# Plasma lipids of WM47 melanoma xenograft mice: medium-chain-supplemented ketogenic diet versus control diet

Mice bearing WM47 human melanoma xenografts were fed a control diet or a ketogenic diet of long-chain triglycerides with added C8 and C10 medium-chain triglycerides. Plasma lipids were profiled with a targeted panel in which triglycerides are named by one fatty acid and the combined other two chains.

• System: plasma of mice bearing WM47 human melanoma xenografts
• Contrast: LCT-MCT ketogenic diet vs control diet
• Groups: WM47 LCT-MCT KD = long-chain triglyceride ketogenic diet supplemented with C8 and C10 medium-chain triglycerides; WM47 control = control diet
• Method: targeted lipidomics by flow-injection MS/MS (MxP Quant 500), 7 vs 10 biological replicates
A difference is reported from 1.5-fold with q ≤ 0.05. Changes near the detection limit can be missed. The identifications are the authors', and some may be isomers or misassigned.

Of 364 compounds compared, 124 were higher and 11 lower in “WM47 LCT-MCT KD” than in “WM47 control”.

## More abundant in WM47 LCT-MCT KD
TG 18:1_26:0: 95-fold; TG 16:0_28:1: 94-fold; TG 18:1_28:1: 79-fold; TG 18:2_28:0: 15-fold; TG 16:1_28:0: 11-fold; TG 18:0_30:1: 5.6-fold; LPC 26:1: 3.8-fold; TG 14:0_35:1: 3.8-fold; TG 18:1_30:1: 3.8-fold; TG 20:1_26:1: 3.7-fold; SM 18:1;O2/16:1;O: 3.7-fold; TG 18:0_32:1: 3.6-fold; PC 24:0: 3.5-fold; TG 14:0_34:0: 3.5-fold; TG 18:0_30:0: 3.4-fold; SM 18:1;O2/14:1;O: 3.4-fold; TG 18:0_32:0: 3.4-fold; TG 16:0_32:0: 3.4-fold; TG 18:1_30:0: 3.3-fold.
SM 18:1;O2/18:0: 3.1-fold; TG 16:0_34:0: 3.1-fold; LPC 26:0: 3.1-fold; LPC 28:1: 3.1-fold; TG 16:0_30:2: 3.1-fold; TG 18:1_30:2: 3-fold; TG 18:0_32:2: 3-fold; TG 14:0_34:1: 3-fold; TG 18:2_30:1: 2.9-fold; PC 28:1: 2.8-fold; TG 14:0_36:1: 2.8-fold; TG 14:0_35:2: 2.8-fold; LPC 28:0: 2.8-fold; TG 18:3_38:5: 2.7-fold; TG 14:0_32:2: 2.7-fold; TG 18:0_36:2: 2.7-fold; TG 17:0_32:1: 2.6-fold; TG 18:1_33:0: 2.5-fold; TG 17:1_36:4: 2.5-fold.
PC O-30:2: 2.5-fold; TG 16:0_32:1: 2.4-fold; TG 18:0_34:2: 2.4-fold; CE 18:2: 2.4-fold; TG 18:1_32:0: 2.4-fold; HexCer 18:1;O2/18:1: 2.3-fold; SM 18:1;O2/18:1: 2.3-fold; TG 17:1_32:1: 2.3-fold; PC O-36:2: 2.3-fold; TG 17:1_38:6: 2.3-fold; CE 20:5: 2.3-fold; TG 18:1_31:0: 2.3-fold; TG 17:1_38:5: 2.3-fold; TG 16:1_32:0: 2.2-fold; TG 20:5_36:3: 2.2-fold; PC O-42:4: 2.2-fold; TG 16:0_33:1: 2.2-fold; TG 18:0_36:3: 2.2-fold; PC O-32:2: 2.2-fold.
TG 17:1_36:5: 2.2-fold; TG 16:0_35:1: 2.1-fold; Hex3Cer 18:1;O2/20:0: 2.1-fold; TG 18:3_36:1: 2.1-fold; SM 18:1;O2/26:0: 2.1-fold; TG 18:1_36:1: 2.1-fold; PC 36:2: 2-fold; SM 18:1;O2/16:0: 2-fold; PC O-34:3: 2-fold; CE 18:3: 2-fold; TG 14:0_38:5: 2-fold; TG 18:0_36:5: 2-fold; PC 32:3: 2-fold; PC 36:1: 1.9-fold; TG 17:0_34:1: 1.9-fold; TG 18:1_36:0: 1.9-fold; PC O-36:5: 1.9-fold; TG 18:0_38:6: 1.9-fold; Hex3Cer 18:1;O2/18:0: 1.9-fold.
TG 18:1_36:6: 1.9-fold; TG 17:0_36:3: 1.8-fold; PC 42:1: 1.8-fold; PC O-34:2: 1.8-fold; TG 17:0_34:2: 1.8-fold; PC 34:2: 1.8-fold; PC O-36:3: 1.8-fold; PC 38:0: 1.8-fold; Cer 18:1;O2/18:0: 1.8-fold; PC O-36:0: 1.8-fold; SM 18:1;O2/26:1: 1.8-fold; SM 18:1;O2/16:1: 1.8-fold; PC 40:6: 1.8-fold; SM 18:1;O2/24:1;O: 1.8-fold; TG 18:3_38:6: 1.8-fold; CE 20:4: 1.7-fold; PC 36:5: 1.7-fold; TG 17:0_34:3: 1.7-fold; PC 30:0: 1.7-fold.
PC O-44:3: 1.7-fold; PC 38:4: 1.7-fold; PC 42:2: 1.7-fold; PC 40:2: 1.7-fold; PC O-38:4: 1.7-fold; PC O-38:5: 1.7-fold; TG 20:5_36:2: 1.7-fold; Hex3Cer 18:1;O2/16:0: 1.6-fold; LPC 24:0: 1.6-fold; PC O-36:1: 1.6-fold; LPC 18:2: 1.6-fold; PC O-40:6: 1.6-fold; TG 20:3_36:5: 1.6-fold; TG 17:0_36:4: 1.6-fold; SM 18:1;O2/22:2;O: 1.6-fold; TG 18:0_38:7: 1.6-fold; PC 36:3: 1.6-fold; SM 18:1;O2/22:1;O: 1.6-fold; PC 42:6: 1.6-fold.
PC O-38:2: 1.6-fold; PC 36:6: 1.6-fold; PC O-40:2: 1.6-fold; PC O-38:6: 1.6-fold; Hex3Cer 18:1;O2/22:0: 1.6-fold; TG 18:1_38:7: 1.6-fold; PC O-30:0: 1.5-fold; PC O-38:1: 1.5-fold; PC O-44:5: 1.5-fold; PC 36:4: 1.5-fold.

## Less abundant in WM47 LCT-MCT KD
HexCer 18:1;O2/22:0: 2.2-fold; HexCer 18:1;O2/20:0: 2-fold; HexCer 18:1;O2/24:1: 1.9-fold; TG 22:4_34:2: 1.8-fold; TG 22:5_34:2: 1.8-fold; TG 20:3_34:2: 1.7-fold; TG 22:5_34:1: 1.7-fold; LPC 16:1: 1.7-fold; Cer 18:1;O2/24:1: 1.7-fold; TG 20:3_34:1: 1.6-fold; HexCer 18:1;O2/16:0: 1.5-fold.

Triglycerides whose remaining chains total 26–28 carbons rise most steeply, in line with dietary medium-chain fatty acids. Very-long-chain lysophosphatidylcholines (LPC 26:0, 26:1, 28:1) and hydroxylated sphingomyelins also increase. Hexosylceramides and several triglycerides carrying 20:3, 22:4 or 22:5 chains fall.